Ufd1l – Putative uncharacterized protein in Mus musculus

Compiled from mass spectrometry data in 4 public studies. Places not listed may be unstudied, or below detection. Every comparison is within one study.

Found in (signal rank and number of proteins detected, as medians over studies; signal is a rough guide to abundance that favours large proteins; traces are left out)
  Hepa 1-6 cells [no. 1100 of 4500 (1 study)]
  bone marrow-derived macrophages [no. 3400 of 6100 (1 study)]
  ML-1 cells [no. 4100 of 7000 (1 study)]

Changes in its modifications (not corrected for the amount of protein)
  S245 phosphorylation (UID114238): mouse IB10 embryonic stem cells; 1 Gy X-rays vs unirradiated, 0.5 h after irradiation: 1.8-fold lower (n=6)